**dxs, 1-deoxy-D-xylulose-5-phosphate synthase, Helicobacter pylori**

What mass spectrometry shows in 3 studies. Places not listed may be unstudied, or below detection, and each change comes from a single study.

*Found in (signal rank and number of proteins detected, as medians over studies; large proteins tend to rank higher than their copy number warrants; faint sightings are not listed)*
cultured cells — #570 of 1100 (3 studies, 400 to 950)

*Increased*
trypsin shaving vs no trypsin, 20 min, unfixed cells [shaving supernatant of live Helicobacter pylori strain J99 cells]: 1.6× (n=4)
trypsin shaving vs no trypsin, 30 min, unfixed cells [shaving supernatant of live Helicobacter pylori strain J99 cells]: 1.6× (n=4)